**Protein CDC73 homolog (CDC73), Arabidopsis thaliana**

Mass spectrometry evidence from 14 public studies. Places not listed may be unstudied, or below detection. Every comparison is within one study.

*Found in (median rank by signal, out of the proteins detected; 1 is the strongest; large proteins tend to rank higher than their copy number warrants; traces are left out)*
• shoot; #1900 of 6100 (2 studies, 1600 to 2200)
• cell suspension culture; #2100 of 4800 (1 study)
• seedling; #3300 of 6100 (3 studies, 3000 to 4000)
• seed; #3900 of 7800 (1 study)
• root; #3900 of 7600 (3 studies, 1500 to 4500)
• whole plant; #5000 of 8500 (2 studies, 4000 to 6000)

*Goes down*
• Arabidopsis thaliana Col-0 plants; nitrogen starvation vs control with nitrogen: 1.5× (n=4)
• Arabidopsis thaliana plants; nitrogen starvation vs control with nitrogen, in atg8 nine-gene mutant: 2× (n=4)

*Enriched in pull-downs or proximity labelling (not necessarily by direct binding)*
• streptavidin pull-downs from roots of Arabidopsis thaliana seedlings fed biotin; CASP1-TurboID vs plasma membrane TurboID (SYP122): quantified only in CASP1-TurboID (n=3)
• streptavidin pull-downs from 10-day-old Arabidopsis thaliana seedlings; ACINUS-TurboID vs TurboID-YFP control: 4.4× (n=3)
• streptavidin pull-downs from 10-day-old Arabidopsis thaliana seedlings; PININ-TurboID vs TurboID-YFP control: 16× (n=3)
• streptavidin pull-downs from 10-day-old Arabidopsis thaliana seedlings; SR45-TurboID vs TurboID-YFP control: quantified only in SR45-TurboID (n=3)
• streptavidin pull-downs from biotin-treated Arabidopsis thaliana seedlings expressing TurboID fusions; RSB-TurboID pull-down vs YFP-TurboID control: 2.3× (n=3)
• streptavidin pull-downs from 7-day-old Arabidopsis thaliana seedlings expressing TurboID-Venus-ROP6 vs streptavidin pull-downs from 7-day-old Arabidopsis thaliana seedlings expressing TurboID-YFP; TurboID-ROP6 pull-down vs TurboID-YFP alone, both mock-treated: quantified only in ROP6 mock (n=3)